Mus musculus Zfr (Zinc finger RNA-binding protein) (entries 1 to 168 of 337)

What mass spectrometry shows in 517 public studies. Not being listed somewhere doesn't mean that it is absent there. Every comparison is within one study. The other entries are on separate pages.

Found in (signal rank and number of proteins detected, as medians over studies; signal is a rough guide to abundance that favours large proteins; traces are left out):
- forebrain excitatory neurons | rank 300 of 4700 (1 study)
- MH22a cells | rank 430 of 6300 (1 study)
- B16-F10 cells | rank 480 of 7400 (1 study)
- Hepa 1-6 cells | rank 630 of 7800 (1 study)
- cortical neurons (Mus musculus with West Nile virus) | rank 600 of 4800 (1 study)
- hepatoma cells | rank 840 of 8600 (1 study)
- B16 cells | rank 680 of 5600 (1 study)
- ML-1 cells | rank 790 of 7000 (1 study)
- lymph node T cells | rank 860 of 7000 (1 study)
- NSC-34 cells | rank 830 of 6300 (1 study)
- spinal cord neural stem cells | rank 800 of 5400 (1 study)
- embryo head | rank 970 of 7400 (1 study)
- LLC cells | rank 840 of 5500 (1 study)
- spermatocytes | rank 960 of 7000 (1 study)
- lung fibroblasts | rank 1100 of 7100 (1 study)
- blood progenitor cells | rank 1200 of 8300 (1 study)
- E0771 cells | rank 1100 of 6000 (1 study)
- retinal progenitor cells | rank 940 of 4700 (1 study)
- hepatocytes | rank 1100 of 6600 (3 studies, 700 to 1900)
- inhibitory forebrain neurons | rank 860 of 3800 (1 study)
- B cells | rank 1100 of 6000 (3 studies, 500 to 1600)
- cortical neurons | rank 1100 of 5800 (6 studies, 460 to 2700)
- neural retina | rank 1200 of 6200 (2 studies, 940 to 1400)
- forebrain | rank 1300 of 7600 (1 study)
- frontal cortex | rank 1100 of 5400 (2 studies, 670 to 1500)
- anterior presomitic mesoderm | rank 1300 of 7500 (1 study)
- spinal cord stem cell cultures | rank 1000 of 4900 (1 study)
- fibroblasts | rank 1200 of 6400 (2 studies, 1200 to 1300)
- Th2 cells | rank 1300 of 7200 (2 studies, 990 to 1600)
- gonadal white adipocytes | rank 1400 of 7600 (1 study)
- colon epithelium (Mus musculus with Citrobacter rodentium) | rank 1300 of 6300 (1 study)
- liver sinusoidal endothelial cells | rank 1300 of 6500 (1 study)
- posterior presomitic mesoderm | rank 1400 of 7400 (1 study)
- Neuro-2a cells | rank 1400 of 6900 (3 studies, 1200 to 1700)
- head | rank 1200 of 5800 (1 study)
- thalamus | rank 1600 of 8800 (1 study)
- preCFU-E bone marrow progenitors | rank 1100 of 4400 (1 study)
- activated CD4+ T cells | rank 1100 of 4600 (2 studies)
- muscle satellite cells | rank 870 of 2700 (1 study)
- Th17 cells | rank 1100 of 4600 (2 studies, 670 to 1600)
- somites | rank 1500 of 7500 (1 study)
- cortical astrocytes | rank 1400 of 6500 (1 study)
- embryo | rank 1300 of 5700 (1 study)
- spleen B cells | rank 1300 of 5900 (2 studies, 1200 to 1500)
- neocortex | rank 1200 of 5100 (1 study)
- preMegE bone marrow progenitors | rank 1100 of 4200 (1 study)
- bone marrow pro/pre-B cells | rank 1200 of 4200 (1 study)
- T cells | rank 1400 of 6100 (3 studies, 980 to 2100)
- orthotopic ovarian tumor | rank 560 of 930 (1 study)
- kidney medullary cells | rank 1200 of 4200 (1 study)
- colon epithelial cells | rank 1400 of 5800 (4 studies, 1100 to 2700)
- glomeruli | rank 1900 of 9700 (1 study)
- dentate gyrus granule cell layer | rank 1200 of 3700 (1 study)
- MutuDC cells | rank 1500 of 6400 (1 study)
- round spermatids | rank 1500 of 6100 (2 studies, 940 to 2100)
- spermatogonia | rank 1500 of 5900 (2 studies, 1400 to 1700)
- naive CD4+ T cells | rank 1300 of 4200 (2 studies, 1200 to 1400)
- lung adenocarcinoma cells | rank 1500 of 5500 (1 study)
- leukemia stem cells | rank 1600 of 6100 (2 studies, 1400 to 1700)
- Pfa1 cells | rank 1300 of 4100 (1 study)
- cardiac outflow tract | rank 1600 of 6200 (1 study)
- N9 microglia | rank 1600 of 6300 (1 study)
- activated B cells | rank 1800 of 7800 (2 studies)
- naive CD8+ T cells | rank 1400 of 4700 (2 studies, 1200 to 1700)
- γδT17 cells | rank 1600 of 6100 (1 study)
- microglia | rank 1700 of 6300 (7 studies, 1200 to 2300)
- primary neurons | rank 2000 of 9200 (1 study)
- podocytes | rank 1600 of 5500 (2 studies, 1500 to 1600)
- thymus | rank 1900 of 7800 (3 studies, 1800 to 2800)
- prefrontal cortex | rank 1600 of 5600 (4 studies, 1400 to 1800)
- cerebellum | rank 1600 of 5500 (9 studies, middle half 1500 to 1800)
- glomerulus | rank 1500 of 5100 (4 studies, 1000 to 2100)
- cortical GFP-negative cells | rank 1400 of 3900 (2 studies, 910 to 1800)
- embryonic stem cells | rank 1500 of 5000 (23 studies, middle half 1200 to 1900)
- muscle stem cells | rank 1700 of 5900 (2 studies, 1600 to 1700)
- gastruloids | rank 1600 of 5000 (1 study)
- LM3 cells | rank 1700 of 5800 (1 study)
- neuroblastoma tumor | rank 2000 of 8200 (2 studies, 1800 to 2200)
- olfactory bulb | rank 1400 of 3600 (3 studies, 300 to 1500)
- cortical cultures (Mus musculus with Human alphaherpesvirus 1) | rank 1500 of 4100 (1 study)
- retina | rank 1400 of 3800 (14 studies, middle half 780 to 1700)
- NIH-3T3 cells | rank 1600 of 4900 (7 studies, 1200 to 2000)
- nucleus pulposus | rank 1500 of 4300 (1 study)
- pre-B cells | rank 1300 of 3100 (1 study)
- glomerular endothelial cells | rank 1500 of 4000 (1 study)
- mIMCD-3 cells | rank 1700 of 5100 (2 studies, 710 to 2600)
- lung tumor | rank 1700 of 5000 (2 studies, 990 to 2300)
- mammary tumor cells | rank 1200 of 2700 (1 study)
- cytotoxic T cells | rank 1900 of 6600 (5 studies, 1800 to 2100)
- neural progenitor cells | rank 1600 of 4600 (2 studies, 1000 to 2200)
- TtT/GF cells | rank 1100 of 2000 (1 study)
- primary myoblasts | rank 1700 of 5000 (2 studies, 840 to 2600)
- embryonic fibroblasts | rank 1800 of 5500 (23 studies, middle half 1500 to 2300)
- CD8+ T cells | rank 2000 of 6600 (13 studies, middle half 1600 to 2400)
- Ba/F3 cells | rank 1700 of 4900 (3 studies, 1400 to 2000)
- cortical cultures | rank 1600 of 4200 (1 study)
- hippocampal CA pyramidal cell layer | rank 1500 of 3800 (1 study)
- pluripotent stem cells | rank 2100 of 7000 (1 study)
- lung tumor-derived cells | rank 1000 of 1800 (1 study)
- visceral adipose tissue | rank 2300 of 8700 (1 study)
- mini-oocytes | rank 1900 of 6000 (1 study)
- brain | rank 1900 of 5800 (31 studies, middle half 1300 to 2400)
- cerebral cortex | rank 1700 of 4800 (12 studies, middle half 1100 to 2300)
- tenocytes | rank 2000 of 6200 (1 study)
- bEnd.3 cells | rank 1800 of 5300 (2 studies, 1400 to 2200)
- GT1-7 cells | rank 1600 of 4200 (1 study)
- mesangial cells | rank 1500 of 3500 (1 study)
- cortical projection neurons | rank 960 of 1400 (1 study)
- cancer-associated fibroblasts | rank 1900 of 5500 (1 study)
- subcutaneous adipose tissue | rank 2400 of 8700 (1 study)
- Y1 cells | rank 1500 of 3400 (1 study)
- CLU177 cells | rank 1700 of 4100 (1 study)
- heart left ventricle | rank 1800 of 5100 (2 studies, 1500 to 2200)
- liver endothelial cells | rank 1700 of 4100 (1 study)
- skin fibroblasts | rank 1900 of 5400 (1 study)
- spinal cord macrophages | rank 2400 of 8400 (1 study)
- aorta | rank 1800 of 4800 (1 study)
- striatum | rank 2000 of 5700 (7 studies, 1100 to 3600)
- mixed forebrain culture | rank 1500 of 3300 (1 study)
- MEF cells | rank 1900 of 5100 (1 study)
- marginal zone B cells | rank 1900 of 4900 (1 study)
- splenic marginal zone B cells | rank 1900 of 4900 (1 study)
- peritoneal mast cells | rank 1800 of 4700 (1 study)
- iKras PDAC cells | rank 1900 of 5100 (1 study)
- induced regulatory T cells | rank 1700 of 3800 (1 study)
- CD4+ T cells | rank 2300 of 7100 (7 studies, 990 to 2800)
- corpus callosum | rank 2000 of 5100 (2 studies, 1700 to 2200)
- kidney glomerulus | rank 2600 of 8800 (1 study)
- testis | rank 2100 of 5900 (7 studies, 1700 to 3200)
- diaphragm | rank 2200 of 6100 (1 study)
- pancreatic cancer organoids | rank 2000 of 5100 (1 study)
- bone marrow-derived macrophages | rank 2200 of 6200 (6 studies, 1500 to 3200)
- large intestine | rank 2400 of 7300 (1 study)
- ovary | rank 2300 of 6900 (2 studies, 1700 to 3000)
- J774A.1 cells | rank 2200 of 5900 (1 study)
- neural stem cells | rank 1800 of 4000 (3 studies, 1200 to 2200)
- cortex | rank 1400 of 2500 (2 studies, 320 to 2500)
- pancreatic islets | rank 2400 of 7200 (4 studies, 2100 to 4400)
- cortical thymic epithelial cells | rank 1500 of 2900 (1 study)
- bone marrow | rank 2500 of 7600 (2 studies, 2400 to 2600)
- hippocampus | rank 2000 of 4800 (27 studies, middle half 1700 to 2600)
- RAW264.7 cells | rank 2100 of 5300 (3 studies, 1900 to 2700)
- AML cells | rank 2200 of 5600 (1 study)
- brainstem | rank 2100 of 5000 (2 studies, 1900 to 2300)
- astrocytes | rank 2500 of 6800 (2 studies, 2100 to 2800)
- peritoneal exudate cells | rank 2100 of 4700 (1 study)
- blood basophils | rank 1800 of 3700 (1 study)
- KP-1 cells | rank 1800 of 3600 (1 study)
- AML12 cells | rank 2300 of 5800 (2 studies, 1600 to 3000)
- Pfa1 embryonic fibroblasts | rank 1600 of 2800 (1 study)
- BMA3.1A7 cells | rank 2300 of 5500 (1 study)
- NCU10K cells | rank 1900 of 3600 (1 study)
- dentate gyrus | rank 1900 of 3800 (2 studies, 1500 to 2300)
- lymph node fibroblastic reticular cells | rank 1700 of 2800 (1 study)
- hypothalamus | rank 2500 of 6300 (5 studies, 2200 to 3100)
- bone marrow neutrophils | rank 2000 of 3800 (2 studies, 1700 to 2200)
- CGR8 cells | rank 2500 of 6000 (1 study)
- IMG microglial cells | rank 2800 of 7700 (2 studies, 2700 to 2900)
- spleen | rank 2700 of 7000 (10 studies, middle half 2200 to 3100)
- hippocampal neurons | rank 2800 of 7300 (2 studies, 2500 to 3000)
- natural killer cells | rank 2200 of 4600 (2 studies, 2000 to 2400)
- brain endothelial cells | rank 2300 of 4900 (2 studies, 1600 to 3000)
- cortico-hippocampal neurons | rank 2100 of 4000 (1 study)
- tail tendon | rank 1600 of 2300 (1 study)
- kidney tubules | rank 2600 of 6100 (2 studies, 1900 to 3200)
- 3T3-L1 adipocytes | rank 1800 of 3000 (1 study)
- Hoxb8 progenitor cells | rank 2300 of 4800 (1 study)
- macrophages | rank 2500 of 5500 (2 studies, 2300 to 2700)